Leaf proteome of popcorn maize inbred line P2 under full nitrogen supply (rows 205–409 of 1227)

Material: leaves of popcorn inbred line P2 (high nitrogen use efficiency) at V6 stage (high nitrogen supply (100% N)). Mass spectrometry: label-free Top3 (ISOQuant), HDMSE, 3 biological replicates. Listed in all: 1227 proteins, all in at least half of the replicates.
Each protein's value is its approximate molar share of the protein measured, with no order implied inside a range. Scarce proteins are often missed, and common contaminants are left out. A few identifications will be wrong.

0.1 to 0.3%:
• A0A804NHQ4 Chlorophyll a-b binding protein, chloroplastic
• A0A804PQ35 Ferredoxin
• A0A804QI52 PLD phosphodiesterase domain-containing protein
• A0A804R153 Malic enzyme
• A0A804RH33 Thioredoxin domain-containing protein
• HSP82 Heat shock protein 82
• IRL Isoflavone reductase homolog IRL
• LOC100101531 Glucose-1-phosphate adenylyltransferase
• LOC100193482 glutamate-1-semialdehyde 2,1-aminomutase
• LOC100194018 USP family protein
• LOC100216599 Aconitate hydratase
• LOC100272998 Methyltransf_11 domain-containing protein
• LOC100273427 Chlorophyll a-b binding protein, chloroplastic
• LOC100273935 Germin-like protein
• LOC100279535 (S)-2-hydroxy-acid oxidase
• LOC100280155 Phospholipase D
• LOC100281806 Heat shock cognate 70 kDa protein 2
• LOC100283135 L-ascorbate peroxidase
• LOC100284078 Plastid-lipid-associated protein 2
• LOC100284276 ATP-dependent Clp protease proteolytic subunit
• LOC100286099 H(+)-exporting diphosphatase
• LOC100381341 NADPH-protochlorophyllide oxidoreductase
• LOC100381624 Phosphoglycerate kinase
• LOC100382075 60S ribosomal protein L4-1
• LOC100383416 Chaperone protein ClpC1 chloroplastic
• LOC103644346 SLH domain-containing protein
• LOC103646666 transketolase
• LOC541617 Mitochondrial phosphate carrier protein 3, mitochondrial
• LOC541649 Eukaryotic initiation factor 4A-11
• LOC541946 Glycine cleavage system P protein
• LOC542185 Chaperonin 60 subunit beta 2 chloroplastic
• LOC542578 phosphoglycerate mutase (2,3-diphosphoglycerate-independent)
• LOC732785 PDK regulatory protein1
• ndhJ NAD(P)H-quinone oxidoreductase subunit J, chloroplastic
• P12863 Triosephosphate isomerase, cytosolic
• P80608 Cysteine synthase
• SPS Sucrose-phosphate synthase
• ZEAMMB73_Zm00001d019518 Photosystem I reaction center subunit IV A

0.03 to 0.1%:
• A0A804LD34 40S ribosomal protein SA
• A0A804MS63 Chlorophyll a-b binding protein, chloroplastic
• A0A804MWC7 Actin
• A0A804NPT2 Photosynthetic NDH subunit of subcomplex B 1, chloroplastic
• A0A804NQ44 CBS domain-containing protein CBSX1, chloroplastic
• A0A804Q2W1 14_3_3 domain-containing protein
• A0A804Q3T0 PDZ domain-containing protein
• A0A804UF37 Ribonuclease T(2)
• ANT2 ADP,ATP carrier protein 2, mitochondrial
• atpE ATP synthase epsilon chain, chloroplastic
• atpF ATP synthase subunit b, chloroplastic
• atpI ATP synthase subunit a, chloroplastic
• B4FT85 Isochorismate synthase 1
• CALM1 Calmodulin
• CPN60I Chaperonin CPN60-1, mitochondrial
• CYP Peptidyl-prolyl cis-trans isomerase
• DHAR2 Dehydroascorbate reductase
• GLG1 Glucose-1-phosphate adenylyltransferase
• GLN6 Glutamine synthetase root isozyme 1
• GLSF Ferredoxin-dependent glutamate synthase, chloroplastic
• GPN1 NADP-dependent glyceraldehyde-3-phosphate dehydrogenase
• HSP70 Heat shock 70 kDa protein
• LOC100037748 Tr-type G domain-containing protein
• LOC100136885 Superoxide dismutase
• LOC100191237 Lactoylglutathione lyase
• LOC100191267 Thylakoid membrane protein slr0575
• LOC100191614 Pyruvate kinase
• LOC100191676 Ascorbate transporter chloroplastic
• LOC100191681 60S ribosomal protein L2
• LOC100192036 NmrA domain-containing protein
• LOC100192516 60S ribosomal protein L3-1
• LOC100193000 Triose-phosphate isomerase
• LOC100193292 Epimerase domain-containing protein
• LOC100193501 Clathrin heavy chain
• LOC100193709 Glycerate dehydrogenase HPR, peroxisomal
• LOC100193743 Malate dehydrogenase
• LOC100193796 Phosphoglycolate phosphatase 1A chloroplastic
• LOC100216609 Succinate--CoA ligase
• LOC100216946 Guanine nucleotide-binding protein beta subunit-like protein
• LOC100217072 Clp R domain-containing protein
• LOC100217145 peptidylprolyl isomerase
• LOC100217223 Diaminopimelate decarboxylase 2, chloroplastic
• LOC100272368 HATPase_c domain-containing protein
• LOC100272772 Monodehydroascorbate reductase 5 mitochondrial
• LOC100272829 Cysteine synthase
• LOC100272863 Post-illumination chlorophyll fluorescence increase
• LOC100273120 Oxygen evolving enhancer protein 3 containing protein
• LOC100273175 Protein TIC 21, chloroplastic
• LOC100273233 Regulator of chromosome condensation2
• LOC100273263 Enoyl reductase (ER) domain-containing protein
• LOC100273428 Malate dehydrogenase
• LOC100273908 PGR5-like protein 1A, chloroplastic
• LOC100273973 Protein TIC110 chloroplastic
• LOC100274074 Acetamidase/Formamidase family protein
• LOC100274305 Photosynthetic NDH subunit of subcomplex B 5 chloroplastic
• LOC100274318 Mitochondrial dicarboxylate/tricarboxylate transporter DTC
• LOC100274377 NAD(P)-bd_dom domain-containing protein
• LOC100274416 V-type proton ATPase subunit C
• LOC100274547 RNA binding protein 1
• LOC100276033 ACT domain-containing protein ACR
• LOC100276619 Photosynthetic NDH subunit of subcomplex B 4 chloroplastic
• LOC100276774 Heavy metal transport/detoxification superfamily protein
• LOC100278794 PsbP domain-containing protein 6 chloroplastic
• LOC100279149 alanine transaminase
• LOC100279332 Aminomethyltransferase
• LOC100279512 General regulatory factor2
• LOC100279822 S-adenosylmethionine synthase
• LOC100280242 Peptidase_M1 domain-containing protein
• LOC100280536 Protein DJ-1 homolog D
• LOC100280585 Guanine nucleotide-binding protein beta subunit-like protein
• LOC100280695 Thiol protease SEN102
• LOC100280883 Rhodanese domain-containing protein
• LOC100281070 Glycosyltransferase
• LOC100281095 Outer mitochondrial membrane protein porin
• LOC100281329 50S ribosomal protein L5, chloroplastic
• LOC100281701 RuBisCO large subunit-binding protein subunit alpha
• LOC100281854 NAD(P)H-dependent oxidoreductase
• LOC100282049 Thylakoid lumenal 19 kDa protein
• LOC100282748 aldehyde dehydrogenase (NAD(+))
• LOC100282806 Ribonucleoprotein
• LOC100282843 GTP-binding nuclear protein
• LOC100282885 Elongation factor 1-beta
• LOC100282887 Peptidyl-prolyl cis-trans isomerase
• LOC100282910 Threonine endopeptidase
• LOC100283066 Sorbitol dehydrogenase
• LOC100283234 Peroxisomal nicotinamide adenine dinucleotide carrier
• LOC100283444 aspartate--tRNA ligase
• LOC100283753 CAAD domain-containing protein
• LOC100283859 Monothiol glutaredoxin-S14 chloroplastic
• LOC100283919 4-hydroxy-4-methyl-2-oxoglutarate aldolase
• LOC100284092 Actin
• LOC100284837 Quinone oxidoreductase-like protein
• LOC100285301 Rieske domain containing protein
• LOC100285887 L-ascorbate peroxidase
• LOC100285955 EFP domain-containing protein
• LOC100286309 Tr-type G domain-containing protein
• LOC100381602 Nucleoside diphosphate kinase
• LOC100381658 phosphoglycerate mutase (2,3-diphosphoglycerate-independent)
• LOC100381923 Leucine aminopeptidase 2 chloroplastic
• LOC100382491 Carbonic anhydrase
• LOC100382582 H15 domain-containing protein
• LOC100383193 Protein plastid transcriptionally active 16 chloroplastic
• LOC100383411 Plasma membrane ATPase
• LOC100383847 oxoglutarate dehydrogenase (succinyl-transferring)
• LOC100384405 Inositol-1-monophosphatase
• LOC100501454 Nine-cis-epoxycarotenoid dioxygenase6
• LOC100501574 Rhodanese/Cell cycle control phosphatase superfamily protein
• LOC100502219 Double Clp-N motif-containing P-loop nucleoside triphosphate hydrolase superfamily protein
• LOC103625973 Heat shock 70 kDa protein 6 chloroplastic
• LOC103628870 M16C_associated domain-containing protein
• LOC103632242 PGR5-like protein 1A, chloroplastic
• LOC103634474 PsbP domain-containing protein
• LOC103637423 Myosin motor domain-containing protein
• LOC103639279 L-ascorbate peroxidase
• LOC103643054 peptidylprolyl isomerase
• LOC103643355 30S ribosomal protein S5 chloroplastic
• LOC103645943 Myosin-11-like
• LOC103645944 Gamma-aminobutyrate transaminase POP2, mitochondrial
• LOC103646146 Elongation factor G, chloroplastic
• LOC103647735 Oxygen-evolving enhancer protein 3-2, chloroplastic
• LOC103647754 peptidylprolyl isomerase
• LOC103651489 phosphoglucomutase (alpha-D-glucose-1,6-bisphosphate-dependent)
• LOC103653216 NTF2 domain-containing protein
• LOC103653580 Peptidyl-prolyl cis-trans isomerase
• LOC103654777 NAD(P)-binding Rossmann-fold superfamily protein
• LOC107303346 Phospholipase A1-Igamma1 chloroplastic
• LOC118473279 Fruit bromelain
• LOC118476033 Mitochondrial carnitine/acylcarnitine carrier-like protein
• LOC541643 Dicarboxylic acid transporter1
• LOC541942 5-methyltetrahydropteroyltriglutamate--homocysteine S-methyltransferase
• LOC541986 Glutathione reductase
• LOC541999 Adenosine kinase
• LOC542048 Plasma membrane ATPase
• LOC542052 Plasma membrane ATPase
• LOC542115 Lactoylglutathione lyase
• LOC542163 Putative inactive linolenate hydroperoxide lyase
• LOC542177 Pyruvate kinase
• LOC542205 DANA2
• LOC542341 40S ribosomal protein S8
• LOC542367 Glyceraldehyde-3-phosphate dehydrogenase
• LOC542454 60S acidic ribosomal protein P0
• LOC542525 chitinase
• LOC542583 Glyceraldehyde-3-phosphate deHaseN1
• LOC542632 glutathione transferase
• LOC732812 ADP-ribosylation factor
• LOX6 Lipoxygenase
• ndpk1 Nucleoside diphosphate kinase 1
• P93805 Phosphoglucomutase, cytoplasmic 2
• PIP2-1 Aquaporin PIP2-1
• rpl14 Large ribosomal subunit protein uL14c
• rpl16 Large ribosomal subunit protein uL16c
• rpl2-A Large ribosomal subunit protein uL2cz/uL2cy
• rps4 40S ribosomal protein S4
• SBP1 Herbicide safener binding protein
• SPP1 Sucrose-phosphatase 1
• TCTP Translationally-controlled tumor protein homolog
• THI1-1 Thiamine thiazole synthase 1, chloroplastic
• TIF5A Eukaryotic translation initiation factor 5A
• ZEAMMB73_Zm00001d008619 Triose phosphate isomerase3
• ZEAMMB73_Zm00001d009638 Ketol-acid reductoisomerase
• ZEAMMB73_Zm00001d018633 Pyridoxal 5'-phosphate synthase-like subunit PDX1.2
• ZEAMMB73_Zm00001d018639 alanine transaminase
• ZEAMMB73_Zm00001d022513 Elongation factor 1-beta
• ZEAMMB73_Zm00001d023379 Pyruvate kinase
• ZEAMMB73_Zm00001d036959 Elongation factor gamma1
• ZEAMMB73_Zm00001d046001 Triose phosphate/phosphate translocator TPT chloroplastic
• ZEAMMB73_Zm00001d053342 DUF3119 family protein